Caenorhabditis elegans srlf-31 (SXP/RAL-2 family protein Ani s 5-like cation-binding domain-containing protein)

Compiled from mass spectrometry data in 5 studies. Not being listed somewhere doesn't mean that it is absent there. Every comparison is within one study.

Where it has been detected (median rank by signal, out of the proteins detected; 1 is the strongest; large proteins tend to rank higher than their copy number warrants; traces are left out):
* whole organism [no. 1300 of 5100 (3 studies, 1300 to 1900)]

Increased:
* insoluble protein aggregates from Caenorhabditis elegans | day 6 vs day 0, wild type | 27× (n=3)

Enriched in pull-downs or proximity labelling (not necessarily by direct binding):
* streptavidin bead pull-downs from gravid adult Caenorhabditis elegans lysate | unmodified C RNA bait vs beads only | quantified only in unmodified C (n=3)
* GFP-Trap pull-downs from Caenorhabditis elegans | GCN-1 pull-down vs N2 control | quantified only in GCN-1 IP (n=3)